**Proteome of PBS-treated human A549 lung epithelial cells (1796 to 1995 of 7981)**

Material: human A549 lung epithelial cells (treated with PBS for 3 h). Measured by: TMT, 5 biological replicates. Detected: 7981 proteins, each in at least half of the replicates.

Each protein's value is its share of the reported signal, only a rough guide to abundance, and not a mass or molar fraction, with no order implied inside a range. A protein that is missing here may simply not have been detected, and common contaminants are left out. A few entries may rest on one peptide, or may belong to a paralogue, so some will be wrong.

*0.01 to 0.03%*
A0A0B4J2D5
A4D109
A4D1H7
A4FTX2
A8K5N2
AACS – Acetoacetyl-CoA synthetase
ACOT7 – Cytosolic acyl coenzyme A thioester hydrolase
ACOX1 – Peroxisomal acyl-coenzyme A oxidase 1
ADGRG6 – Adhesion G-protein coupled receptor G6
ADK – Adenosine kinase
AIMP2 – Aminoacyl tRNA synthase complex-interacting multifunctional protein 2
AKR7A2 – Aflatoxin B1 aldehyde reductase member 2
ANKLE2 – Ankyrin repeat and LEM domain-containing protein 2
ANXA10 – Annexin A10
APMAP – Adipocyte plasma membrane-associated protein
ARGLU1 – Arginine and glutamate-rich protein 1
ARHGAP12 – Rho GTPase-activating protein 12
ARHGAP21 – Rho GTPase-activating protein 21
ARPC1B – Actin-related protein 2/3 complex subunit 1B
ATP13A1 – Endoplasmic reticulum transmembrane helix translocase
B2R495
B2R716
B2RA27
B2RDL3
B3KT17
B4DIR3
B5MC69
BAG1 – BAG family molecular chaperone regulator 1
BCAR1 – Breast cancer anti-estrogen resistance protein 1
C17orf75 – Protein Njmu-R1
CALCOCO2 – Calcium-binding and coiled-coil domain-containing protein 2
CAMSAP2 – Calmodulin-regulated spectrin-associated protein 2
CAPN1 – Calpain-1 catalytic subunit
CBS – Cystathionine beta-synthase-like protein
CCDC22 – Coiled-coil domain-containing protein 22
CD2BP2 – CD2 antigen cytoplasmic tail-binding protein 2
CDC40 – Pre-mRNA-processing factor 17
CDC42EP4 – Cdc42 effector protein 4
CDC73 – Parafibromin
CDK12 – Cyclin-dependent kinase 12
CGAS – Cyclic GMP-AMP synthase
CGN – Cingulin
CHMP5 – Charged multivesicular body protein 5
COIL – Coilin
CPNE3 – Copine-3
CSNK2A1 – Casein kinase II subunit alpha
CSTB – Cystatin-B
CTTNBP2NL – CTTNBP2 N-terminal-like protein
CYP4F11 – Cytochrome P450 4F11
D3DQ75
DARS2 – Aspartate--tRNA ligase, mitochondrial
DDI2 – Protein DDI1 homolog 2
DDOST – Dolichyl-diphosphooligosaccharide--protein glycosyltransferase 48 kDa subunit
DDX51 – ATP-dependent RNA helicase DDX51
DDX54 – ATP-dependent RNA helicase DDX54
DHX36 – ATP-dependent DNA/RNA helicase DHX36
DIABLO – Diablo IAP-binding mitochondrial protein
DNAAF5 – Dynein axonemal assembly factor 5
DNMBP – Dynamin-binding protein
DOCK5 – Dedicator of cytokinesis protein 5
DOCK7 – Dedicator of cytokinesis protein 7
DUT – Deoxyuridine 5'-triphosphate nucleotidohydrolase, mitochondrial
ECI2 – Enoyl-CoA delta isomerase 2
EED – Polycomb protein EED
EMC1 – ER membrane protein complex subunit 1
ENO2 – Gamma-enolase
ENY2 – Transcription and mRNA export factor ENY2
EPHA2 – Ephrin type-A receptor 2
ERH – Enhancer of rudimentary homolog
ERICH5 – Glutamate-rich protein 5
ERO1A – ERO1-like protein alpha
EXOSC8 – Exosome complex component RRP43
FAF1 – FAS-associated factor 1
FAF2 – FAS-associated factor 2
FAM120A – Constitutive coactivator of PPAR-gamma-like protein 1
FMR1 – Fragile X messenger ribonucleoprotein 1
FOXK1 – Forkhead box protein K1
GABARAPL2 – Gamma-aminobutyric acid receptor-associated protein-like 2
GBE1 – 1,4-alpha-glucan-branching enzyme
GCLC – Glutamate--cysteine ligase catalytic subunit
GCLM – Glutamate--cysteine ligase regulatory subunit
GET3 – ATPase GET3
GGCT – Gamma-glutamylcyclotransferase
HARS2 – Histidine--tRNA ligase, mitochondrial
HEXIM1 – Protein HEXIM1
HIP1R – Huntingtin-interacting protein 1-related protein
hsa:2274
hsa:23759
hsa:2717
hsa:59342
hsa:79002
hsa:9533
HSD17B11 – Estradiol 17-beta-dehydrogenase 11
HSPBP1 – Hsp70-binding protein 1
IDH2 – Isocitrate dehydrogenase [NADP], mitochondrial
JPT1 – Jupiter microtubule associated homolog 1
KIF20B – Kinesin-like protein KIF20B
KIFC1 – Kinesin-like protein KIFC1
LIG3 – DNA ligase 3
LMAN2 – Vesicular integral-membrane protein VIP36
MACROH2A2 – Core histone macro-H2A.2
MAP7 – Ensconsin
MED15 – Mediator of RNA polymerase II transcription subunit 15
MEMO1 – Protein MEMO1
MIPEP – Mitochondrial intermediate peptidase
MRPL44 – Large ribosomal subunit protein mL44
MTA1 – Metastasis-associated protein MTA1
MYG1 – MYG1 exonuclease
NCSTN – Nicastrin
NDRG1 – Protein NDRG1
NDRG3 – Protein NDRG3
NDUFS6 – NADH dehydrogenase [ubiquinone] iron-sulfur protein 6, mitochondrial
NEDD1 – Protein NEDD1
NEK9 – Serine/threonine-protein kinase Nek9
NELFA – Negative elongation factor A
NHLRC2 – NHL repeat-containing protein 2
NMD3 – 60S ribosomal export protein NMD3
NMT1 – Glycylpeptide N-tetradecanoyltransferase 1
NOL6 – Nucleolar protein 6
NT5C3A – Cytosolic 5'-nucleotidase 3A
NT5DC1 – 5'-nucleotidase domain-containing protein 1
NTPCR – Cancer-related nucleoside-triphosphatase
NUP188 – Nucleoporin NUP188
NUP210 – Nuclear pore membrane glycoprotein 210
PACS1 – Phosphofurin acidic cluster sorting protein 1
PAK4 – Serine/threonine-protein kinase PAK 4
PATJ – InaD-like protein
PAWR – PRKC apoptosis WT1 regulator protein
PBRM1 – Protein polybromo-1
PCBP2 – Poly(rC)-binding protein 2
PCCB – Propionyl-CoA carboxylase beta chain, mitochondrial
PDCL3 – Phosducin-like protein 3
PFDN1 – Prefoldin subunit 1
PGM2 – Phosphopentomutase
PLIN2 – Perilipin-2
PLK1 – Serine/threonine-protein kinase PLK1
PLRG1 – Pleiotropic regulator 1
PMPCA – Mitochondrial-processing peptidase subunit alpha
POLR1E – DNA-directed RNA polymerase I subunit RPA49
PPFIA1 – Liprin-alpha-1
PPHLN1 – Periphilin-1
PPP1R7 – Protein phosphatase 1 regulatory subunit 7
PPP2CB – Serine/threonine-protein phosphatase 2A catalytic subunit beta isoform
PPP2R1B – Serine/threonine-protein phosphatase 2A 65 kDa regulatory subunit A beta isoform
PPP2R5D – Serine/threonine-protein phosphatase 2A 56 kDa regulatory subunit delta isoform
PPP6C – Serine/threonine-protein phosphatase 6 catalytic subunit
PSMD8 – 26S proteasome non-ATPase regulatory subunit 8
PSME3IP1 – PSME3-interacting protein
PTER – N-acetyltaurine hydrolase
QKI – KH domain-containing RNA-binding protein QKI
QNG1 – Queuosine 5'-phosphate N-glycosylase/hydrolase
QPRT – Nicotinate-nucleotide pyrophosphorylase [carboxylating]
QRSL1 – Glutamyl-tRNA(Gln) amidotransferase subunit A, mitochondrial
RAB13 – Ras-related protein Rab-13
RAB6A – Ras-related protein Rab-6A
RAI1 – Retinoic acid-induced protein 1
REPS1 – RalBP1-associated Eps domain-containing protein 1
RPL11 – Large ribosomal subunit protein uL5
RPL29 – Large ribosomal subunit protein eL29
RRP15 – RRP15-like protein
SAP30BP – SAP30-binding protein
SCYL2 – SCY1-like protein 2
SEPTIN10 – Septin-10
SERPINB9 – Serpin B9
SETD7 – Histone-lysine N-methyltransferase SETD7
SF3A2 – Splicing factor 3A subunit 2
SH3PXD2B – SH3 and PX domain-containing protein 2B
SHMT1 – Serine hydroxymethyltransferase, cytosolic
SIRT1 – NAD-dependent protein deacetylase sirtuin-1
SKIC2 – Superkiller complex protein 2
SLC12A2 – Solute carrier family 12 member 2
SLMAP – Sarcolemmal membrane-associated protein
SMAP – Small acidic protein
SPC24 – Kinetochore protein Spc24
SRI – Sorcin
SRSF11 – Serine/arginine-rich splicing factor 11
SURF6 – Surfeit locus protein 6
TAB1 – TGF-beta-activated kinase 1 and MAP3K7-binding protein 1
TERF2IP – Telomeric repeat-binding factor 2-interacting protein 1
TFCP2 – Alpha-globin transcription factor CP2
TMX3 – Protein disulfide-isomerase TMX3
TOX4 – TOX high mobility group box family member 4
TP53BP2 – Apoptosis-stimulating of p53 protein 2
TTLL12 – Tubulin--tyrosine ligase-like protein 12
UBE2K – Ubiquitin-conjugating enzyme E2 K
UBE2Z – Ubiquitin-conjugating enzyme E2 Z
UBQLN4 – Ubiquilin-4
UFD1 – Ubiquitin recognition factor in ER-associated degradation protein 1
UNC45A – Protein unc-45 homolog A
USP8 – Ubiquitin carboxyl-terminal hydrolase 8
UTP11 – Probable U3 small nucleolar RNA-associated protein 11
UTP3 – Something about silencing protein 10
VPS26A – Vacuolar protein sorting-associated protein 26A
WDR43 – WD repeat-containing protein 43
XPO7 – Exportin-7
YAP1 – Transcriptional coactivator YAP1
YME1L1 – ATP-dependent zinc metalloprotease YME1L1
YY1 – Transcriptional repressor protein YY1
ZGPAT – Zinc finger CCCH-type with G patch domain-containing protein
ZWINT – Outer kinetochore KNL1 complex subunit ZWINT